== UCHL5 (Ubiquitin carboxyl-terminal hydrolase isozyme L5) in Homo sapiens (entries 1 to 289 of 868) ==

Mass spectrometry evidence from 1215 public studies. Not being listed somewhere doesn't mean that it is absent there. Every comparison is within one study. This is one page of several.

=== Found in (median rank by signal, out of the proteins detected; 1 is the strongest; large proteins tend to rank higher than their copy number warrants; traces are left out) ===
  intestinal organoid monolayers (Homo sapiens with microbial community) — rank 210 of 6300 (1 study)
  JJN-3 cells — rank 270 of 8400 (1 study)
  colon cancer cells — rank 370 of 6100 (1 study)
  ES-2 cells — rank 350 of 4800 (1 study)
  LP-1 cells — rank 510 of 8100 (1 study)
  OPM-2 cells — rank 530 of 8100 (1 study)
  HEL cells — rank 440 of 5500 (1 study)
  NIH:OVCAR-3 cells — rank 440 of 4900 (1 study)
  T-ALL cells — rank 570 of 7500 (1 study)
  OVSAHO cells — rank 480 of 5000 (1 study)
  lymphoma cell lines — rank 670 of 9100 (1 study)
  KURAMOCHI cells — rank 540 of 5100 (1 study)
  LN-229 cells — rank 410 of 2900 (1 study)
  A375R cells — rank 580 of 5600 (1 study)
  PSN1 cells — rank 730 of 8900 (1 study)
  SeAx cells — rank 470 of 3500 (1 study)
  OV81.2 cells — rank 730 of 7200 (1 study)
  NCI-H929 cells — rank 800 of 8500 (1 study)
  SK-MEL-147 cells — rank 780 of 8000 (1 study)
  IGROV1 cells — rank 630 of 5200 (1 study)
  1321N1 cells — rank 930 of 11000 (1 study)
  HEL92.1.7 cells — rank 690 of 5800 (1 study)
  HGEK-16 gingival keratinocytes (Homo sapiens with Aggregatibacter aphrophilus with Aggregatibacter actinomycetemcomitans) — rank 520 of 3300 (1 study)
  KG-1 cells — rank 710 of 6000 (1 study)
  HGEK-16 gingival keratinocytes (Homo sapiens with Aggregatibacter actinomycetemcomitans) — rank 540 of 3300 (1 study)
  OCI-Ly1 cells — rank 850 of 7900 (1 study)
  K562 cells — rank 740 of 5900 (23 studies, middle half 620 to 860)
  SKM-1 cells — rank 740 of 6000 (1 study)
  HMy2.C1R cells — rank 850 of 7700 (1 study)
  HGEK-16 gingival keratinocytes — rank 550 of 3100 (1 study)
  MM6 cells — rank 780 of 5900 (1 study)
  NCI-H660 cells — rank 990 of 9500 (1 study)
  MelJuSo cells — rank 730 of 5000 (2 studies, 720 to 740)
  LM3 cells — rank 760 of 5300 (1 study)
  A2780 cells — rank 820 of 6100 (4 studies, 380 to 1100)
  NB1 cells — rank 970 of 8300 (2 studies, 740 to 1200)
  RC-K8 cells — rank 950 of 7800 (1 study)
  OCI-AML5 cells — rank 830 of 5900 (1 study)
  SNU-C5 cells (Homo sapiens with Escherichia coli) — rank 1000 of 9100 (1 study)
  HCT-15 cells — rank 840 of 5900 (2 studies, 430 to 1200)
  RPMI-8226 cells — rank 780 of 4900 (3 studies, 430 to 790)
  SNU-C5 cells — rank 1000 of 8000 (1 study)
  OCI-AML2 cells — rank 880 of 6100 (1 study)
  cancer cell lines — rank 950 of 6900 (2 studies, 940 to 950)
  SK-N-BE(2)-C cells — rank 790 of 4700 (1 study)
  JHOC-5 cells — rank 950 of 6900 (2 studies, 560 to 1300)
  prostate cancer organoids — rank 970 of 7100 (1 study)
  A375 cells — rank 870 of 5600 (16 studies, middle half 740 to 1100)
  SIG-M5 cells — rank 890 of 5800 (1 study)
  Kasumi-1 cells — rank 830 of 5000 (2 studies, 740 to 930)
  iPSC-derived dopaminergic neurons — rank 1100 of 8800 (1 study)
  AML cells — rank 910 of 5800 (4 studies, 500 to 1900)
  osteosarcoma cells — rank 1000 of 7100 (1 study)
  MEL202 R625G-DEG cells — rank 1100 of 7900 (1 study)
  SF188 cells — rank 640 of 2800 (1 study)
  EGI-1 cells — rank 960 of 5800 (1 study)
  QBI-293 cells — rank 1100 of 7000 (1 study)
  LOUCY cells — rank 760 of 3600 (1 study)
  RD cells (Homo sapiens with Enterovirus A71) — rank 650 of 2600 (1 study)
  reticulocytes — rank 430 of 1200 (1 study)
  A431 cells — rank 1000 of 6200 (4 studies, 780 to 2900)
  U937 cells — rank 970 of 5800 (5 studies, 570 to 1700)
  KMS-34 cells — rank 870 of 4700 (1 study)
  MM.1S cells — rank 940 of 5400 (7 studies, 620 to 1200)
  MOLT-16 cells — rank 740 of 3400 (1 study)
  JeKo-1 cells — rank 960 of 5500 (1 study)
  Mono-Mac-6 cells — rank 1000 of 6000 (1 study)
  OCI-AML3 cells — rank 930 of 5100 (2 studies, 920 to 940)
  primary hepatocytes — rank 960 of 5400 (2 studies, 900 to 1000)
  CCRF-CEM cells — rank 790 of 3600 (1 study)
  SCaBER cells — rank 960 of 5400 (1 study)
  hCMEC/D3 cells — rank 970 of 5500 (2 studies, 960 to 990)
  UT-7 cells — rank 1000 of 5900 (1 study)
  A549-hACE2 cells (Homo sapiens with Severe acute respiratory syndrome coronavirus 2) — rank 1100 of 6700 (1 study)
  SK-N-BE(2) cells — rank 1100 of 6600 (2 studies, 1000 to 1100)
  A673 cells — rank 1000 of 5900 (2 studies, 990 to 1000)
  HGEK-16 gingival keratinocytes (Homo sapiens with Aggregatibacter aphrophilus) — rank 760 of 3300 (1 study)
  SK-N-BE(2) cells (Homo sapiens with Human alphaherpesvirus 3) — rank 990 of 5600 (1 study)
  22Rv1 cells — rank 950 of 5100 (8 studies, middle half 850 to 1300)
  giant cell tumor of bone cells — rank 1100 of 7000 (1 study)
  HBEC3-KT cells — rank 900 of 4600 (1 study)
  ALL-SIL cells — rank 770 of 3300 (1 study)
  A549-hACE2 cells — rank 1100 of 6700 (1 study)
  MOLT-4 cells — rank 1000 of 5600 (2 studies, 870 to 1100)
  medulloblastoma tumor — rank 1200 of 8300 (1 study)
  SD-1 cells — rank 1000 of 5700 (1 study)
  SH-SY5Y cells — rank 1100 of 7100 (15 studies, middle half 970 to 1400)
  P12-ICHIKAWA cells — rank 780 of 3300 (1 study)
  HFFF-TERT fibroblasts (Homo sapiens with human cytomegalovirus) — rank 1000 of 5800 (1 study)
  THP-1 cells (Homo sapiens with Semliki Forest virus) — rank 950 of 4900 (1 study)
  cultured breast cell line — rank 1100 of 6900 (1 study)
  CaOV3 cells — rank 970 of 5000 (1 study)
  KARPAS-45 cells — rank 800 of 3400 (1 study)
  WM239A cells — rank 1200 of 7200 (1 study)
  KG-1a cells — rank 1100 of 6000 (1 study)
  pancreatic cancer cells — rank 1100 of 6300 (3 studies, 490 to 1700)
  PEER cells — rank 800 of 3400 (1 study)
  lymphoblastoid cells — rank 830 of 3600 (2 studies, 800 to 860)
  KBM-7 cells — rank 1200 of 7500 (1 study)
  LS1034 cells — rank 1200 of 7900 (1 study)
  LS180 cells — rank 1500 of 11000 (1 study)
  mobilized peripheral blood CD34+ cells — rank 1300 of 8300 (1 study)
  ME-1 cells — rank 1100 of 5800 (1 study)
  1BR3-hTERT cells — rank 1200 of 7400 (1 study)
  Caki-1 cells — rank 740 of 2800 (2 studies, 700 to 790)
  Flp-In 293 cells — rank 1200 of 7700 (1 study)
  SW1990 cells — rank 1200 of 7000 (1 study)
  HPB-ALL cells — rank 810 of 3200 (1 study)
  H460 cells — rank 980 of 4800 (2 studies, 930 to 1000)
  OECM-1 cells — rank 1200 of 6700 (1 study)
  HEK293T cells — rank 1000 of 5100 (48 studies, middle half 880 to 1400)
  NALM-6 cells — rank 1300 of 8100 (1 study)
  OCI cells — rank 770 of 2900 (1 study)
  A549 cells (Homo sapiens with Human adenovirus C serotype 5) — rank 1100 of 5600 (1 study)
  mammary epithelial and breast cancer cell lines — rank 950 of 4300 (1 study)
  leukemic stem/progenitor cells — rank 1300 of 7800 (1 study)
  KCNR cells — rank 1400 of 8700 (1 study)
  H441 cells — rank 1300 of 7700 (2 studies, 1200 to 1400)
  WaGa cells (Homo sapiens with Merkel cell polyomavirus) — rank 950 of 4200 (1 study)
  luminal progenitor cells — rank 1100 of 5800 (1 study)
  AMO-1 cells — rank 930 of 3900 (2 studies, 620 to 1200)
  HL-60 cells — rank 1000 of 4600 (6 studies, 700 to 3700)
  telencephalic organoids — rank 1100 of 5900 (1 study)
  T2 cells — rank 1000 of 4700 (1 study)
  GSC456 glioblastoma stem cells — rank 1200 of 7000 (1 study)
  trophoblast stem cells — rank 1100 of 5200 (2 studies, 1000 to 1100)
  induced neurons — rank 1100 of 5900 (5 studies, 1000 to 1700)
  GP2d cells — rank 1200 of 6200 (1 study)
  SK-N-SH cells (Homo sapiens with Severe acute respiratory syndrome coronavirus 2) — rank 1000 of 4600 (1 study)
  HUVEC-CS cells — rank 1200 of 5900 (1 study)
  Jurkat cells — rank 1100 of 5600 (17 studies, middle half 960 to 1300)
  MAST109 cells — rank 1400 of 8700 (1 study)
  LUHMES cells — rank 1000 of 4700 (2 studies, 930 to 1200)
  C1R cells — rank 720 of 2200 (1 study)
  Ramos cells — rank 1000 of 4500 (5 studies, 780 to 1700)
  HCT116 cells — rank 1100 of 5100 (34 studies, middle half 900 to 1200)
  LS174T cells — rank 1100 of 4700 (2 studies, 980 to 1100)
  PLB-985 cells — rank 1200 of 5900 (1 study)
  MKL-1 cells (Homo sapiens with Merkel cell polyomavirus) — rank 960 of 3900 (1 study)
  BLM cells — rank 1400 of 7700 (1 study)
  skin organoid epidermis — rank 1300 of 7100 (1 study)
  VM-Cub-1 cells — rank 760 of 2400 (1 study)
  SUM159PT cells — rank 1200 of 5600 (5 studies, 1000 to 1900)
  Mast97 cells — rank 1400 of 8700 (1 study)
  THP-1 macrophages (Homo sapiens with Vaccinia virus) — rank 1300 of 7200 (1 study)
  MIA PaCa-2 cells — rank 1100 of 5100 (11 studies, middle half 970 to 1200)
  H1792 cells — rank 840 of 2900 (1 study)
  T-REx-293 cells — rank 1300 of 7100 (2 studies, 1200 to 1400)
  colorectal cancer organoids — rank 1100 of 4600 (4 studies, 510 to 1900)
  RS4;11 cells — rank 1200 of 5800 (1 study)
  SW620 cells — rank 1300 of 6700 (4 studies, 950 to 1600)
  cholangiocytes — rank 1400 of 7500 (1 study)
  neurons — rank 1200 of 5800 (1 study)
  SW1463 cells — rank 1500 of 8600 (1 study)
  THP-1 macrophages — rank 1100 of 4800 (8 studies, middle half 1100 to 1200)
  U1 cells (Homo sapiens with Human immunodeficiency virus 1) — rank 1300 of 6400 (1 study)
  PL-21 cells — rank 1200 of 5700 (1 study)
  MV4-11 cells — rank 1300 of 6700 (5 studies, 730 to 1700)
  SK-OV-3 cells — rank 1100 of 4400 (4 studies, 580 to 1300)
  THP-1 cells — rank 1100 of 4400 (19 studies, middle half 820 to 1300)
  KM12C cells — rank 1300 of 6800 (1 study)
  limbal epithelial stem cells — rank 1000 of 4100 (1 study)
  Merkel cell carcinoma xenograft tumor (Homo sapiens with Mus musculus) — rank 1700 of 11000 (1 study)
  Huh7 xenograft tumor (Homo sapiens with Mus musculus) — rank 1100 of 4400 (1 study)
  CD4+ T cells — rank 1200 of 5200 (4 studies, 1000 to 2500)
  SNU-387 cells — rank 1300 of 6300 (2 studies, 1100 to 1500)
  MCF10A cells — rank 1100 of 4500 (10 studies, middle half 850 to 1400)
  MDA-MB-415 cells — rank 1000 of 4000 (1 study)
  neuroblastoma cells — rank 850 of 2700 (2 studies, 820 to 880)
  HEK293 Flp-In cells — rank 1500 of 8400 (1 study)
  451Lu cells — rank 1000 of 4000 (1 study)
  Hep3B2.1-7 cells — rank 1400 of 6600 (1 study)
  placenta barrier model — rank 1400 of 7000 (1 study)
  tumor pericytes — rank 1200 of 5600 (1 study)
  HCC1937 cells — rank 1100 of 4100 (1 study)
  LPS141 cells — rank 1500 of 8200 (1 study)
  SET-2 cells — rank 1300 of 5900 (1 study)
  SK-MEL-2 cells — rank 1500 of 8000 (1 study)
  JSQ-3 cells — rank 960 of 3300 (1 study)
  WM-266-4 cells — rank 840 of 2500 (1 study)
  ACHN cells — rank 990 of 3400 (1 study)
  Calu-3 cells (Homo sapiens with Severe acute respiratory syndrome coronavirus 2) — rank 1500 of 7400 (4 studies, 1200 to 1600)
  SUP-T1 cells — rank 880 of 2700 (2 studies, 740 to 1000)
  SK-N-SH cells (Homo sapiens with West Nile virus) — rank 960 of 3200 (1 study)
  N/TERT keratinocytes — rank 1200 of 4700 (1 study)
  MEG-01 cells — rank 1500 of 7300 (2 studies, 970 to 1900)
  neural stem cells — rank 1600 of 8400 (2 studies, 1200 to 2000)
  stem cell-derived cerebral organoids — rank 1300 of 5600 (1 study)
  prostate cancer cells — rank 1600 of 8400 (2 studies, 1300 to 1800)
  HD-MB03 cells — rank 1100 of 4300 (2 studies, 1100 to 1200)
  iPSC-derived neuronal cells — rank 1500 of 7600 (1 study)
  A431/CCKBR cells — rank 1000 of 3500 (1 study)
  T47D cells — rank 1100 of 4300 (8 studies, middle half 1000 to 1400)
  293T cells (Homo sapiens with Severe acute respiratory syndrome coronavirus 2) — rank 1500 of 7600 (1 study)
  SNU-423 cells — rank 1400 of 6600 (1 study)
  KM12SM cells — rank 1400 of 6700 (1 study)
  HSB-2 cells — rank 1000 of 3300 (1 study)
  HAP1 cells — rank 1500 of 7000 (12 studies, middle half 1300 to 1600)
  NT2-D1 cells — rank 1200 of 4800 (1 study)
  MCF7-TR cells — rank 980 of 3100 (1 study)
  PeTa cells — rank 1100 of 3700 (1 study)
  OE19 cells — rank 1000 of 3200 (1 study)
  synovial membrane — rank 1500 of 7000 (1 study)
  MFM223 and MDA-MB-231 cells — rank 1500 of 6900 (1 study)
  double-positive cells — rank 1300 of 5800 (1 study)
  bone marrow reticulocytes — rank 740 of 1700 (1 study)
  HEK293 cells — rank 1300 of 5500 (49 studies, middle half 1100 to 1500)
  SK-N-SH cells (Homo sapiens with Japanese encephalitis virus) — rank 1000 of 3200 (1 study)
  HEK293T cells (Homo sapiens with Severe acute respiratory syndrome coronavirus 2) — rank 1300 of 5200 (1 study)
  Calu-3 cells — rank 1500 of 7400 (2 studies, 1200 to 1900)
  DU145 cells — rank 1400 of 6200 (2 studies, 1200 to 1600)
  HEK293A cells — rank 1200 of 4400 (1 study)
  293T cells — rank 1300 of 5400 (2 studies, 1100 to 1500)
  NT2 cells — rank 1400 of 6100 (2 studies)
  OVCAR-3 cells — rank 1700 of 8700 (2 studies, 1500 to 1800)
  H4 neuroglioma cells — rank 1100 of 3500 (1 study)
  low-grade serous ovarian cancer cells — rank 1000 of 3400 (1 study)
  Ewing sarcoma xenograft tumors (Homo sapiens with Mus musculus) — rank 1300 of 5600 (1 study)
  brain microvascular endothelial cells — rank 1300 of 4900 (5 studies, 1000 to 1600)
  A549-ACE2 cells — rank 1400 of 5700 (3 studies, 1200 to 1900)
  articular chondrocytes — rank 1500 of 7200 (1 study)
  THP-1 cells (Homo sapiens with Mycobacterium marinum) — rank 1000 of 3100 (1 study)
  CD8+ CAR-T cells — rank 1400 of 6400 (1 study)
  A-498 cells — rank 1300 of 5300 (2 studies, 1200 to 1500)
  myotubes — rank 1300 of 4800 (1 study)
  Caki-2 cells — rank 1000 of 3300 (1 study)
  OVCAR-8 cells — rank 1500 of 6300 (2 studies, 1100 to 1800)
  SCC13 cells — rank 1200 of 4400 (1 study)
  T cells — rank 1100 of 3300 (6 studies, 650 to 1400)
  HT-29 cells — rank 1600 of 7500 (5 studies, 920 to 2100)
  EOL-1 cells — rank 1400 of 5900 (1 study)
  A549-ACE2 cells (Homo sapiens with Severe acute respiratory syndrome coronavirus 2) — rank 1400 of 5700 (3 studies, 1200 to 1800)
  brain endothelial cells — rank 1700 of 8500 (1 study)
  prostate tumor orthograft (Homo sapiens with Mus musculus) — rank 1000 of 3000 (1 study)
  memory T cells — rank 1400 of 5500 (1 study)
  UPMD2 cells — rank 1000 of 3200 (1 study)
  cultured cancer cells — rank 1700 of 8300 (1 study)
  SK-BR-3 cells — rank 1400 of 5600 (3 studies, 1300 to 2000)
  SW480 cells — rank 1500 of 6700 (8 studies, middle half 1500 to 1700)
  liver metastasis — rank 1600 of 7000 (1 study)
  RKO cells — rank 1400 of 5200 (7 studies, 1100 to 1900)
  Huh7 cells (Homo sapiens with Severe acute respiratory syndrome coronavirus 2) — rank 1400 of 5900 (2 studies, 1100 to 1700)
  ACH-3P cells — rank 960 of 2600 (1 study)
  dentate gyrus — rank 1300 of 4900 (1 study)
  NB4 cells — rank 1300 of 4900 (2 studies, 1100 to 1500)
  HBLAK cells — rank 930 of 2400 (1 study)
  EBC-1 cells — rank 1300 of 5000 (2 studies, 830 to 1900)
  BJ-5ta cells — rank 1500 of 6400 (1 study)
  BT-549 cells — rank 1500 of 5900 (4 studies, 610 to 1800)
  blood — rank 1100 of 3400 (1 study)
  fibroblasts (Homo sapiens with human cytomegalovirus) — rank 1600 of 6600 (1 study)
  naive T cells — rank 1400 of 5400 (1 study)
  acute myeloid leukemia cells — rank 1300 of 4300 (1 study)
  MD55A3 cells — rank 1700 of 7700 (1 study)
  medulloblastoma — rank 1700 of 7700 (2 studies, 1200 to 2200)
  iPSC-derived midbrain dopaminergic neurons — rank 1600 of 6800 (2 studies, 1400 to 1800)
  MCF-7 cells — rank 1300 of 4600 (28 studies, middle half 1200 to 1800)
  RT-112 cells — rank 990 of 2600 (2 studies, 930 to 1000)
  SW48 cells — rank 1100 of 3400 (1 study)
  Hs 766T cells — rank 960 of 2400 (2 studies, 940 to 970)
  SK-MEL-28 cells — rank 1600 of 7000 (2 studies, 1600 to 1700)
  CD4+CCR6+ T cells — rank 1400 of 5000 (1 study)
  cartilage chondrocytes — rank 1100 of 3100 (1 study)
  peripheral blood mononuclear cells — rank 1500 of 5900 (5 studies, 1300 to 2000)
  red blood cells — rank 570 of 840 (2 studies, 520 to 620)
  Huh7 cells — rank 1700 of 7200 (11 studies, middle half 1400 to 1800)
  T24 cells — rank 1300 of 4400 (4 studies, 870 to 1800)
  KYSE-270 cells — rank 1800 of 8300 (1 study)
  SK-N-SH cells — rank 1100 of 3300 (1 study)
  Panc-1 cells — rank 1500 of 5600 (8 studies, middle half 1300 to 2100)
  BeWo b30 cells — rank 1300 of 4000 (1 study)
  HFFF-TERT fibroblasts (Homo sapiens with Vaccinia virus) — rank 1600 of 6900 (2 studies, 1600 to 1700)
  CD8+ T cell clones — rank 1100 of 2800 (1 study)
  MDA-MB-436 cells — rank 800 of 1600 (1 study)
  AC16 cells — rank 1600 of 6500 (2 studies, 1300 to 1900)
  AC16 cells (Homo sapiens with Severe acute respiratory syndrome coronavirus 2) — rank 1300 of 4400 (1 study)
  iPSC-derived cardiomyocytes — rank 1600 of 6100 (6 studies, 1400 to 2300)
  embryoid bodies — rank 1700 of 7200 (1 study)
  DLD-1 cells — rank 1200 of 3800 (9 studies, middle half 1100 to 1400)
  breast cell lines — rank 970 of 2300 (1 study)
  cortical organoids — rank 1400 of 4900 (4 studies, 960 to 1700)
  SiHa cells (Homo sapiens with Human papillomavirus type 16) — rank 1300 of 3900 (1 study)
  BT-474 cells — rank 1600 of 5800 (4 studies, 900 to 2800)
  A549 cells — rank 1600 of 6400 (25 studies, middle half 1400 to 1900)
  Expi293F cells — rank 1200 of 3400 (1 study)
  microglia — rank 1700 of 7200 (1 study)
  HT-1080 cells — rank 1400 of 5000 (5 studies, 1100 to 2000)
  cardiac endothelial cells — rank 1900 of 8400 (1 study)
  MCF7 and T47D cells — rank 1800 of 7400 (1 study)